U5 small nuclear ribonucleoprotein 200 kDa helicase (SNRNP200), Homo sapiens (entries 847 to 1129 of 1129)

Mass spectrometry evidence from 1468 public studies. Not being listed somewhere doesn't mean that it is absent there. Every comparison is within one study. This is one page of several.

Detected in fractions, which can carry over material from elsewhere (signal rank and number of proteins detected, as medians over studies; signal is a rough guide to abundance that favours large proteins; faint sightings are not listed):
  fetal cortex cerebroids, insoluble extracellular matrix fraction; #86 of 2500 (1 study)
  pancreatic cancer cell lines, culture medium; #120 of 4100 (1 study)
  iPSC-derived cortical neurons, insoluble fraction; #110 of 3200 (1 study)
  lung cancer cell lines, culture medium; #120 of 4100 (1 study)
  colorectal cancer cell lines, culture medium; #130 of 4100 (1 study)
  keratinocytes, integrin adhesion complexes; #76 of 1500 (1 study)
  HEK293 cells, nucleus; #77 of 1200 (1 study)
  K562 cells, lysosomal insoluble fraction; #140 of 3600 (1 study)
  U2OS cells, microtubule-enriched residue; #130 of 2800 (1 study)
  brain microvessels, microvessels; #99 of 1600 (1 study)
  Huh7 cells, cytoplasm; #190 of 5700 (1 study)
  SK-BR-3 cells, membranes; #120 of 2500 (1 study)
  U2OS cells, chromatin; #160 of 3600 (2 studies, 120 to 210)
  H1299 cells, nuclear inclusions; #160 of 3300 (1 study)
  cancer-associated fibroblasts, culture medium; #180 of 4100 (1 study)
  kidney organoids, cellular fraction; #190 of 4100 (1 study)
  HEK293 cells, polysome fractions 9-10; #160 of 2900 (1 study)
  kidney organoids, extracellular matrix; #180 of 3500 (1 study)
  LAPC-4 cells, extracellular vesicles; #230 of 5600 (1 study)
  naive pluripotent stem cells, chromatin; #240 of 5600 (1 study)
  foreskin fibroblasts, nucleus; #210 of 4500 (1 study)
  RS4;11 cells, cell surface; #170 of 2600 (1 study)
  EBV B lymphoblastoid cells, cell surface; #180 of 2700 (1 study)
  MHCC97L cells, extracellular vesicles; #140 of 1500 (1 study)
  H522 cells, culture medium; #130 of 1300 (1 study)
  rhabdomyosarcoma cells, membranes; #250 of 4500 (1 study)
  MDA-MB-231 cells, sheddome supernatant; #170 of 2100 (1 study)
  HCT116 cells, cytoplasm; #220 of 3200 (1 study)
  HEK293T cells, extracellular vesicles; #180 of 2100 (3 studies, 120 to 180)
  HEK293 cells, polysome fractions 11-20; #190 of 2300 (1 study)
  ARH-77 cells, cell surface; #200 of 2500 (1 study)
  retina, extracellular vesicles; #140 of 1300 (1 study)
  fibroblasts, organelles; #320 of 6700 (1 study)
  BEAS-2B cells, nucleus; #240 of 3600 (1 study)
  MOLM-13 cells, mitochondria; #190 of 2100 (1 study)
  HEK293 cells, nucleoplasm; #250 of 3700 (2 studies, 190 to 310)
  C-33 A cells, cytoplasm; #200 of 2300 (1 study)
  BEL-1 cells, cell surface; #200 of 2300 (1 study)
  MDA-MB-231 cells, culture medium; #230 of 2700 (1 study)
  BV-173 cells, cell surface; #220 of 2500 (1 study)
  HEK293 cells, cytosol; #210 of 2200 (2 studies, 160 to 260)
  PC-3 cells, extracellular vesicles; #270 of 3600 (1 study)
  Jurkat cells, extracellular vesicles; #250 of 3100 (2 studies, 100 to 410)
  KM12L4a cells, culture medium; #250 of 2700 (1 study)
  SU-DHL-5 cells, chromatin; #280 of 3400 (1 study)
  REH cells, cell surface; #230 of 2300 (1 study)
  KOPN-8 cells, cell surface; #220 of 2100 (1 study)
  MCF-7 cells, extracellular vesicles; #220 of 2000 (4 studies, 100 to 520)
  RPMI 8226 cells, cell surface; #270 of 2900 (2 studies, 220 to 320)
  L363 cells, cell surface; #280 of 3000 (1 study)
  K562 cells, extracellular vesicles; #220 of 1700 (2 studies, 210 to 220)
  U2OS cells, nucleus; #260 of 2300 (2 studies, 240 to 270)
  coronary artery endothelial cells, nucleus; #180 of 1200 (1 study)
  MHCCLM3 cells, extracellular vesicles; #210 of 1500 (1 study)
  cerebral cortex, microvessels; #430 of 6100 (1 study)
  MDA-MB-468 cells, culture medium; #270 of 2400 (1 study)
  HEK293 cells, soluble fraction; #370 of 4300 (1 study)
  HBEC34-KT cells, culture medium; #400 of 5000 (1 study)
  RT4 cells, amyloid fraction; #210 of 1300 (1 study)
  SEM cells, cell surface; #280 of 2400 (1 study)
  HNSCC cell lines, culture medium; #320 of 3000 (1 study)
  HEK293T cells, polyG inclusions; #130 of 520 (1 study)
  fibroblasts, organelles (Homo sapiens with Murine respirovirus); #490 of 6700 (1 study)
  fetal cortex cerebroids, cellular CHAPS-soluble fraction; #310 of 2700 (1 study)
  LoVo cells, extracellular vesicles; #270 of 2000 (1 study)
  glioblastoma cells, culture medium; #300 of 2300 (2 studies, 160 to 440)
  cerebral cortex, sarkosyl-insoluble fraction; #270 of 1800 (1 study)
  SUP-B15 cells, cell surface; #310 of 2300 (1 study)
  fetal cortex cerebroids, soluble ECM fraction; #340 of 2800 (1 study)
  MEG-01 cells, secretome; #330 of 2300 (1 study)
  engineered vascular tissue, ECM-enriched extract (guanidine); #610 of 7800 (1 study)
  K562 cells, lysosomes; #430 of 3700 (1 study)
  AMO-1 cells, cell surface; #360 of 2600 (3 studies, 220 to 640)
  virions (Zaire ebolavirus with Homo sapiens); #410 of 3300 (1 study)
  fibroblasts, cytosol; #560 of 6100 (1 study)
  brain microvascular endothelial cells, extracellular vesicles; #340 of 2200 (2 studies, 290 to 390)
  myoblasts, membranes; #400 of 3000 (1 study)
  MIA PaCa-2 cells, membranes; #350 of 2300 (1 study)
  PLB-985 cells, extracellular vesicles; #280 of 1400 (1 study)
  MDA-MB-231 cells, nucleus; #530 of 4600 (1 study)
  COLO 205 cells, extracellular vesicles; #360 of 2100 (1 study)
  fibroblasts, cytosol (Homo sapiens with Murine respirovirus); #600 of 5900 (1 study)
  breast cancer bone metastatic cells, Dact1 condensates; #260 of 1100 (1 study)
  SW480 cells, extracellular vesicles; #360 of 2000 (1 study)
  HCT116 cells, extracellular vesicles; #340 of 1800 (1 study)
  trophectoderm stem cells, nanovesicles; #380 of 2100 (1 study)
  A549 cells, nucleus; #320 of 1500 (1 study)
  TOM-1 cells, cell surface; #400 of 2300 (1 study)
  MIA PaCa-2 cells, culture medium; #420 of 2600 (2 studies, 350 to 490)
  HT-1197 cells, amyloid fraction; #320 of 1500 (1 study)
  HCT116 cells, membranes; #470 of 3100 (2 studies, 100 to 840)
  HEK293T cells, culture medium; #340 of 1600 (1 study)
  iPSC-derived cardiac fibroblast matrix, decellularized extracellular matrix; #680 of 5700 (1 study)
  HF-TERT fibroblasts, cell surface (Homo sapiens with human cytomegalovirus); #380 of 1700 (1 study)
  breast fibroblasts, extracellular vesicles; #400 of 1900 (1 study)
  PANC-1 cells, culture medium; #440 of 2200 (2 studies)
  glioblastoma cells, mitochondria-associated membranes; #820 of 7500 (1 study)
  liver, low-speed pellet; #580 of 3600 (1 study)
  HL-60 cells, SMA-resistant membranes; #360 of 1400 (1 study)
  PLB-985 cells, extracellular vesicles (Homo sapiens with Aspergillus fumigatus); #370 of 1500 (1 study)
  BLaER1 cells, chromatin; #670 of 4800 (1 study)
  brain microvascular endothelial cells, extracellular vesicles (Homo sapiens with Escherichia coli); #350 of 1200 (1 study)
  16HBE14o- cells, microvesicles; #630 of 3800 (1 study)
  AGS cells, extracellular vesicles; #390 of 1400 (1 study)
  KE-37 cells, centrosomes; #560 of 3000 (1 study)
  LS1034 cells, culture medium; #780 of 5700 (1 study)
  LNCaP cells, extracellular vesicles; #650 of 3800 (1 study)
  Caco-2 cells, extracellular vesicles; #430 of 1700 (1 study)
  blood plasma, depleted of abundant proteins; #500 of 2200 (1 study)
  plasma cells, cell surface; #630 of 3500 (1 study)
  MDS-L cells, nucleus; #530 of 2400 (1 study)
  AGS cells, extracellular vesicles (Homo sapiens with Helicobacter pylori); #430 of 1600 (1 study)
  HCT116 cells, culture medium; #530 of 2400 (1 study)
  NCCIT cells, membranes; #640 of 3400 (1 study)
  IMR-90 cells, insoluble fraction; #940 of 7300 (1 study)
  HEK293F cells, sucrose cushion pellet; #500 of 2000 (1 study)
  kidney tubulointerstitium, extracellular matrix-enriched fraction; #440 of 1500 (1 study)
  NGP cells, plasma membrane; #820 of 5500 (1 study)
  AC16 cells, extracellular vesicles; #520 of 2000 (1 study)
  HEK293 cells, exported nanoparticle-condensate complexes; #600 of 2500 (1 study)
  RKO cells, culture medium; #560 of 2200 (1 study)
  pancreatic cancer cell lines, cell surface; #720 of 3600 (1 study)
  HepG2 cells, mitochondria; #500 of 1700 (1 study)
  angular gyrus, sarkosyl-insoluble fraction; #1100 of 7500 (1 study)
  HEK293F cells, cytoplasm; #930 of 5700 (1 study)
  MRC-5 cells, membranes; #650 of 2800 (1 study)
  HPDE cells, culture medium; #560 of 2000 (1 study)
  SW480 cells, culture medium; #600 of 2200 (1 study)
  MDA-MB-231 cells, extracellular vesicles; #570 of 1900 (1 study)
  HEK293 cells, mitochondria; #870 of 4200 (3 studies, 820 to 1100)
  Caco-2 cells, membranes; #690 of 2600 (1 study)
  HEK293F cells, cytosol; #730 of 2900 (1 study)
  retinal pigment epithelium, mitochondria-enriched fraction; #870 of 4100 (1 study)
  breast adipose tissue, extracellular vesicles; #650 of 2300 (1 study)
  HT-29 cells, culture medium; #640 of 2200 (1 study)
  retina, RIPA buffer extract; #950 of 4600 (1 study)
  MM.1S cells, cell surface; #760 of 2900 (1 study)
  SH-SY5Y cells, cell surface; #680 of 2300 (1 study)
  retina, lysis buffer extract; #980 of 4400 (1 study)
  HUVEC, culture medium; #870 of 3100 (1 study)
  angular gyrus, Sarkosyl-soluble fraction; #1000 of 4000 (1 study)
  N/TERT keratinocytes, cell surface; #840 of 2800 (1 study)
  iPSC-derived motor neurons, synaptosomes; #980 of 3300 (1 study)
  NB-EBC1 cells, plasma membrane; #1300 of 5000 (1 study)
  bronchial epithelial cells, mucus; #1200 of 4000 (1 study)
  hippocampus, lysis buffer extract; #1200 of 4300 (1 study)
  neuroblastoma xenograft, plasma membrane; #1300 of 4500 (1 study)
  A549 cells, early endosomes (Homo sapiens with Influenza A virus); #1800 of 7400 (1 study)
  A549 cells, late endosomes (Homo sapiens with Influenza A virus); #2100 of 7200 (1 study)
  engineered vascular tissue, soluble extract; #2400 of 8100 (1 study)

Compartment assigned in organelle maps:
  nucleus; U2OS cells, NCI-H1568 cells, NCI-H2009 cells, NCI-H727 cells, liver, HEK293 cells, SGBS adipocytes, SGBS preadipocytes, THP-1 cells, iNeurons, HCT116 cells, CFBE41o- cells

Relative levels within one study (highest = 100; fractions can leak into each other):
  RS4;11 cells cell surface 100, EBV B lymphoblastoid cells cell surface 78, REH cells cell surface 72, BEL-1 cells cell surface 63, down to TOM-1 cells cell surface 35
  KYSE-270 cells 100, SU.86.86 cells 71, COR-L24 cells 64, TT cells 45
  PNT2 cells membranes 100, SK-BR-3 cells membranes 60, Caco-2 cells membranes 18
  induced pluripotent stem cells 100, iPSC-derived endothelial cells 35, HUVEC 26
  fractions of trophectoderm stem cells: nanovesicles 100, whole 79
  stromal vascular fraction 100, white adipose tissue 52, adipocytes 31
  HEK293T cells 100, HCT116 cells 94, U2OS cells 69, RPE1 cells 56
  NCI-H23 cells culture medium 100, NCI-H1975 cells culture medium 46, NCI-H1437 cells culture medium 39
  fractions of neural stem cells: nucleus 100, whole 37, cytosol 33
  fractions of HEK293T cells: microsomes 100, whole 62, REEP5-positive ER membrane vesicles 54
  fractions of HEK293T cells: microsomes 100, whole 49, SEC61b-positive ER membrane vesicles 48
  fractions of MDA-MB-231 cells: small extracellular vesicles 100, large extracellular vesicles 48, blebbisomes 31, motile vesicles 17

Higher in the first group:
  colorectal adenocarcinoma tissue of colorectal cancer patients vs colonic mucosa of colorectal cancer patients | colorectal adenocarcinoma vs matched benign colonic mucosa | 1.7× (n=15)
  mitochondria isolated from human HEK293 cells | YME1L siRNA vs control siRNA, in wild type | 1.5× (n=3)
  immature hepatocytes (day 16 of differentiation) derived from human embryonic stem cells | HNF4A DNA-binding domain deletion vs wild type, at day 16 | 1.7× (n=4)
  polysomes isolated from human Huh7 cells | poliovirus (3 h) vs mock | 2.7× (n=3)
  polysomes isolated from human Huh7 cells | poliovirus (4 h) vs mock | 1.9× (n=3)
  human induced pluripotent stem cells 201B7 vs human dermal fibroblasts HDF1388 in culture | iPSC 201B7 vs parental dermal fibroblasts | 2.5× (n=3)
  infrarenal abdominal aorta tissue from human adults | aneurysm tissue without thrombus vs control aorta | 5.1× (n=5)
  small extracellular vesicles from the supernatant of human iPSC-derived astrocytes | JC polyomavirus infection (day 21) vs mock infection | 10× (n=4)
  small extracellular vesicles from the supernatant of human iPSC-derived astrocytes | JC polyomavirus infection (day 28) vs mock infection | 13× (n=4)
  human NGN3-inducible iPSC-derived neurons (NGN3m line) differentiated in culture | day 5 vs day 0 of doxycycline-induced NGN3 differentiation | 1.6× (n=3)
  liver tissue from patients with hepatocellular carcinoma | hepatocellular carcinoma tumor vs adjacent non-tumor tissue | 2.2× (n=124)
  formalin-fixed paraffin-embedded liver tissue from patients with hepatocellular carcinoma | lymphocyte-rich hepatocellular carcinoma vs adjacent normal tissue | 1.8× (n=13)
  RIPA-soluble protein fraction of human liver tissue | severe alcohol-related hepatitis vs healthy liver | 1.5× (n=11)
  surgically resected lung tissue from lung adenocarcinoma patients | lung adenocarcinoma vs matched adjacent normal lung | 2.1× (n=22)
  primary human myotubes differentiated in culture from skeletal muscle myoblasts in serum-free medium | IGF1 supplementation vs none, day 7 of differentiation | 1.5× (n=4)
  primary human myotubes differentiated in culture from skeletal muscle myoblasts in serum-free medium | IGF1 supplementation vs none, day 8 of differentiation | 1.6× (n=4)
  primary human myotubes differentiated in culture from skeletal muscle myoblasts in serum-free medium | IGF1 supplementation vs none, day 9 of differentiation | 1.7× (n=4)
  primary human myotubes differentiated in culture from skeletal muscle myoblasts in serum-free medium | IGF1 supplementation vs none, day 10 of differentiation | 1.7× (n=4)
  primary human myotubes differentiated in culture from skeletal muscle myoblasts in serum-free medium | day 10 vs day 1 of differentiation, with IGF1 | 2.8× (n=4)
  formalin-fixed paraffin-embedded pancreas tissue from people | pancreatoblastoma vs normal | 1.6× (n=9)
  full-thickness skin biopsies from leg wounds of healthy older adults | 2 days after wounding vs 1 day after wounding | 1.3× (n=14)
  full-thickness skin biopsies from leg wounds of healthy older adults | 7 days after wounding vs 1 day after wounding | 1.3× (n=14)
  human SW620 colorectal adenocarcinoma cells | Pladienolide B (1.5 nM, 48 h) vs untreated | 1.4× (n=3)
  culture supernatant of human THP-1 cells | TNF plus cycloheximide (24 h) vs before treatment | 2.4× (n=4)
  culture supernatant of human U937 cells | TNF plus Smac mimetic plus IDN-6556 (3 h) vs untreated | 2.4× (n=4)
  culture supernatant of human U937 cells | TNF plus Smac mimetic (7 h) vs untreated | 2.6× (n=4)
  culture supernatant of human U937 cells | TNF plus Smac mimetic plus IDN-6556 (7 h) vs untreated | 3.5× (n=4)

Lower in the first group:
  human A1847 ovarian cancer cells | dBET6-resistant vs parental | 1.5× (n=4)
  extracellular vesicles isolated from human amniotic fluid | term vs second trimester gestation | 1.9× (n=6)
  primary B cells isolated from human peripheral blood and cultured | EBV infection (28 days) vs uninfected | 1.3× (n=3)
  chromatin fraction of human BLaER1 cells | 24 h after induction vs uninduced, both DMSO vehicle | 1.7× (n=3)
  primary chronic lymphocytic leukemia B cells from peripheral blood of patients, cultured ex vivo | 48 h after BCR stimulation vs before stimulation | 1.6× (n=6)
  conditioned medium of human DiFi colorectal cancer cells | 3D bioreactor vs 2D plate culture, exomeres | 11× (n=3)
  conditioned medium of human DiFi colorectal cancer cells | 3D bioreactor vs 2D plate culture, supermeres | quantified only in Supermere 2D (n=3)
  esophageal biopsies from humans | Barrett's esophagus vs normal esophagus | 2× (n=5)
  urea-soluble insoluble fraction of human HEK293 cells transfected with huntingtin exon 1 constructs | Httex1 72Q vs Httex1 16Q | 1.7× (n=3)
  human induced pluripotent stem cells undergoing hepatogenic differentiation | day 12 of hepatogenic differentiation vs day 0 undifferentiated | 2.1× (n=4)
  human induced pluripotent stem cells undergoing hepatogenic differentiation | day 12 of HC3X differentiation vs day 0 undifferentiated | 2.7× (n=4)
  human induced pluripotent stem cells undergoing hepatogenic differentiation | day 20 of HC3X differentiation vs day 0 undifferentiated | 2.8× (n=4)
  human HT-29 colorectal adenocarcinoma cells | 50 µM mitragynine (24 h) vs DMSO vehicle | 1.5× (n=5)
  human hTERT RPE-1 retinal pigment epithelial cells | ionizing radiation-induced senescence vs proliferating cells | 2.3× (n=4)
  human imBMEP-A immortalized bone marrow erythroid progenitor cells | day 7 vs day 0 of differentiation | 1.7× (n=8)
  H9 human embryonic stem cells differentiating into induced neurons by NGN2 induction | day 1 vs day 0 of neuronal differentiation | 1.3× (n=2)
  H9 human embryonic stem cells differentiating into induced neurons by NGN2 induction | day 2 vs day 0 of neuronal differentiation | 1.5× (n=2)
  H9 human embryonic stem cells differentiating into induced neurons by NGN2 induction | day 8 vs day 0 of neuronal differentiation | 1.5× (n=2)
  H9 human embryonic stem cells differentiating into induced neurons by NGN2 induction | day 10 vs day 0 of neuronal differentiation | 1.4× (n=2)
  human iPSC-derived NGN2-induced glial-free excitatory neurons (igNeurons) differentiated from iPSCs | 9 days of differentiation vs undifferentiated iPSCs | 2× (n=3)
  human iPSC-derived NGN2-induced glial-free excitatory neurons (igNeurons) differentiated from iPSCs | day 40 neurons vs undifferentiated iPSCs | 5.2× (n=3)
  human iPSC-derived cells carrying doxycycline-inducible NGN2, cultured feeder-free | day 7 of neuronal induction vs undifferentiated iPSCs | 1.6× (n=3)
  human iPSC-derived cells carrying doxycycline-inducible NGN2, cultured feeder-free | day 14 of neuronal induction vs undifferentiated iPSCs | 1.6× (n=3)
  human iPSC-derived cardiomyocytes | day 60 vs day 5 of maturation, wild type | 2.8× (n=3)
  human iPSC-derived endothelial cells vs human induced pluripotent stem cells | iPSC-derived endothelial cells (day 21) vs undifferentiated iPSCs | 2.3× (n=3)
  human KOLF2.1J iPSCs differentiated into neurons in culture | day 28 of neuronal differentiation vs undifferentiated iPSCs | 1.6× (n=5)
  human Ff-I01 iPSCs differentiated into hepatocyte-like cells in 2D culture | day 13 of differentiation vs day 0 iPSCs | 1.4× (n=3)
  human Ff-I01 iPSCs differentiated into hepatocyte-like cells in 2D culture | day 21 of differentiation vs day 0 iPSCs | 1.9× (n=3)
  lysosomes isolated by Lyso-IP from human K562 CRISPRi cells (total lysosomal extract) | MYLIP knockdown vs non-targeting control | 1.5× (n=3)
  lysosomes isolated by Lyso-IP from human K562 CRISPRi cells (total lysosomal extract) | ATP6V1E1 knockdown vs non-targeting control | 2.3× (n=3)
  left ventricular myocardial tissue of human adults | aortic valve stenosis vs mitral valve regurgitation | 1.7× (n=17)
  human LUHMES cells differentiated towards neurons in culture | day 15 of differentiation vs day 0, wild type | 1.6× (n=3)
  membrane proteins from human lung adenocarcinoma cell lines | CL1-5 cell line vs CL1-0 cell line | 2.2× (n=3)
  monocyte-derived myeloid cells from healthy human blood donors vs monocytes from healthy human blood donors | M1 macrophages vs monocytes | 1.5× (n=3)
  monocyte-derived myeloid cells from healthy human blood donors vs monocytes from healthy human blood donors | M2 macrophages vs monocytes | 1.8× (n=3)
  human MDA-MB-231 breast cancer cells | palbociclib (7 days) vs DMSO, in serum-containing medium | 2× (n=2)
  human MDA-MB-231 breast cancer cells | palbociclib (7 days) vs DMSO, serum-free medium for the last 24 h | 1.7× (n=3)
  WHO grade I meningioma tumour tissue from patients | formalin-fixed paraffin-embedded vs fresh frozen preservation | 2.4× (n=8)
  human MHH-ES-1 Ewing sarcoma cells with doxycycline-inducible EWSR1-FLI1 shRNA | doxycycline-induced EWSR1-FLI1 knockdown vs untreated | 1.5× (n=3)
  iPSC-derived neural stem cells from human donors | 3D neurosphere culture vs 2D monolayer culture | 1.3× (n=5)
  human ReNcell neural stem cells differentiated into neurons | day 8 vs day 0 of neuronal induction, 2D culture | 1.3× (n=2)
  human ReNcell neural stem cells differentiated into neurons | day 18 vs day 0 of neuronal induction, 2D culture | 1.7× (n=2)
  human RPE1 cells arrested in G1 with palbociclib | palbociclib alone (enlarged) vs palbociclib plus Torin1 for 6 days | 1.3× (n=3)
  sonicate fluid from arthroplasty components removed at revision surgery from people | periprosthetic joint infection vs non-infectious arthroplasty failure | 1.9× (n=24)
  in vitro stimulated primary human T cells | chronic vs acute stimulation at day 8 | 1.5× (n=3)
  tissue-engineered human veins | reconditioning with whole blood vs decellularized | 1.3× (n=15)
  human WI-38 fibroblast cells | aging vs control | 1.9×

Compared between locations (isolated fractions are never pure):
  Homo sapiens | embryonal carcinoma cells vs foreskin fibroblasts | 1.9× higher (n=3)
  Homo sapiens | primary adipocytes vs stromal vascular fraction | 3.2× lower (n=7)
  archival FFPE triple-negative breast cancer tissue, laser-microdissected cellular neighborhoods | immune-enriched vs tumor-enriched cellular neighborhood | 1.5× lower (n=4)
  Homo sapiens | cancer-associated fibroblasts vs cancer cell lines | 1.8× lower (n=3)
  Homo sapiens CD4+ T cells | nucleus vs cytosol, resting cells | 7.4× higher (n=3)
  cortical brain tissue of healthy adult humans | isolated cerebral vessels vs bulk cortical tissue | 8.1× higher (n=4)
  Homo sapiens cultured cells | nucleus vs cytoplasm in mock-infected cells | 32× higher (n=4)
  conditioned medium of human DiFi colorectal cancer cells | exomeres vs extracellular vesicle pellet, 3D culture | 2.9× lower (n=3)
  conditioned medium of human DiFi colorectal cancer cells | supermeres vs extracellular vesicle pellet, 3D culture | quantified only in EV pellet 3D (n=3)
  Homo sapiens | embryonic stem cells vs foreskin fibroblasts | 1.8× higher (n=3)
  laser-capture microdissected formalin-fixed lung tissue from humans | epithelium overlying fibroblastic foci vs IPF alveoli | 1.6× higher (n=11)
  Homo sapiens | foreskin fibroblasts vs H9 embryonic stem cells | 1.4× lower (n=3)
  Homo sapiens | foreskin fibroblasts vs HS980 embryonic stem cells | 1.4× lower (n=3)
  Homo sapiens foreskin fibroblasts | nuclear vs cytoplasmic fraction, mock-infected | 28× higher (n=3)
  Homo sapiens HEK293F cells | nuclear fraction vs cytoplasmic fraction | 12× higher (n=4)
  human HEK293T cells expressing cleavable epitope-tagged REEP5 | microsomes vs cell lysate | 1.6× higher (n=3)
  human HEK293T cells expressing cleavable epitope-tagged SEC61b | microsomes vs cell lysate | 1.9× higher (n=3)
  Homo sapiens | Huh-7 Lunet hepatoma cells vs HEK293 cells | 1.7× lower (n=4)
  Homo sapiens | HUVECs vs iPSCs | 3.1× lower (n=3)
  Homo sapiens iPSC-derived cortical neurons | neurites vs somata, wild-type ZNF804A | 2.1× lower (n=5)
  sorted cells of the IDH1-mutant astrocytoma-derived line LGG275 after growth factor withdrawal | CD44-negative GLAST-negative oligodendrocyte-like cells vs CD44-positive GLAST-positive astrocyte-like cells | 1.6× higher (n=3)
  Homo sapiens | low-density vs normal-density neutrophils, both from G-CSF-treated donors | 1.8× higher (n=6)
  Homo sapiens | low-density vs normal-density neutrophils, both after surgery | 1.8× higher (n=4)
  extracellular vesicles from human MDA-MB-231 breast cancer cells | MoVes vs small EVs | 5.7× lower (n=3)
  human neural stem cells | nucleus vs whole cell input | 2.7× higher (n=4)
  human neural stem cells | nucleus vs cytosol | 3× higher (n=4)
  Homo sapiens | stroma vs tumor epithelium | 7× lower (n=15)
  Homo sapiens | PC3 vs 22RV1 cells, both vehicle controls in full medium | 2× higher (n=2)
  Homo sapiens | RKO cells vs iPSCs | 1.4× higher (n=3)
  Homo sapiens | SCC-25 cells vs HSC-6 cells | 1.6× lower (n=3)
  Homo sapiens | tumor cell compartment vs stroma compartment, primary tumor | 8.8× higher (n=12)
  human SW480 colorectal cancer cells | small extracellular vesicles vs cell lysate | quantified only in SW480 lysate (n=3)
  human SW480 colorectal cancer cells | small membrane-bound remnants vs cell lysate | 3.8× lower (n=3)
  human SW620 colorectal cancer cells | small membrane-bound remnants vs cell lysate | quantified only in SW620 lysate (n=3)
  Homo sapiens | whole adipose tissue vs stromal vascular fraction | 1.8× lower (n=7)

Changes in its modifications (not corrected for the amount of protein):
  K2087 acetylation (O75643): human HAP1 cells | HDAC3 knockout with catalytically inactive HDAC3 vs wild type | 1.4× higher (n=3)
  S1794 phosphorylation (O75643): human DLD-1 cells | 10% serum (10 min) vs untreated | 7.6× lower (n=4)
  S2133 phosphorylation (O75643): human PANC-1 pancreatic carcinoma cells | vvDD-IL2 vaccinia virus infection vs mock | 2.2× lower (n=4)
  S2133 phosphorylation (O75643): human RPE-1 retinal pigment epithelial cells | DYRK1A(WT)-SFB overexpression vs parental | 1.5× lower (n=4)
  S2133 phosphorylation (O75643): human RPE-1 retinal pigment epithelial cells | kinase-dead DYRK1A(K188R)-SFB vs wild-type DYRK1A-SFB overexpression | 1.4× higher (n=4)
  S225 phosphorylation (O75643): human retinal pigment epithelial cells | okadaic acid vs untreated | 1.4× lower (n=3)
  S225 phosphorylation (O75643): differentiated human SGBS adipocytes at day 12 | 2 µM rosiglitazone vs solvent control | 1.7× higher (n=4)
  S225 phosphorylation (O75643): human SW-480 colorectal adenocarcinoma cells | LB-100 (4 µM, 12 h) vs untreated | 1.9× lower (n=4)
  S225 phosphorylation (O75643): human U251 glioblastoma cells | 10 µM L41 (72 h) vs untreated | 1.5× higher (n=4)
  S26 phosphorylation (O75643): human HaCaT cells | 10% serum (10 min) vs untreated | 3.4× higher (n=4)
  S26 phosphorylation (O75643): human SW-480 colorectal adenocarcinoma cells | LB-100 (4 µM, 12 h) vs untreated | 2.6× higher (n=4)